PHT2-1, Inorganic phosphate transporter 2-1, chloroplastic in Arabidopsis thaliana

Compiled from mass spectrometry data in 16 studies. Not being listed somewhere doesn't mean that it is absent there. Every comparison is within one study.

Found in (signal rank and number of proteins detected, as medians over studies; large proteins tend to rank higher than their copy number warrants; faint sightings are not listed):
- seedling: rank 1600 of 4300 (7 studies, 1400 to 4400)
- whole plant: rank 2400 of 5500 (4 studies, 810 to 6800)
- seed: rank 3300 of 7800 (1 study)
- shoot: rank 3300 of 6000 (3 studies, 2800 to 3400)

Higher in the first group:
- seeds of Arabidopsis thaliana accession Cvi-0 vs seeds of Arabidopsis thaliana accession Col-0; Cvi-0 vs Col-0, imbibed seeds, polysomal fraction: 2.2x (n=3)

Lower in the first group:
- seedlings of Arabidopsis thaliana Col-0; 150 mM NaCl for 2 days vs untreated, in Col-0: 2.9x (n=3)
- 6-day-old Arabidopsis thaliana Col-0 seedlings; lincomycin vs untreated, in Col-0: 3.1x (n=3)
- Arabidopsis thaliana Col-0 plants; nitrogen starvation vs control with nitrogen: 6.6x (n=4)
- Arabidopsis thaliana plants; nitrogen starvation vs control with nitrogen, in atg5 knockout: 7.6x (n=4)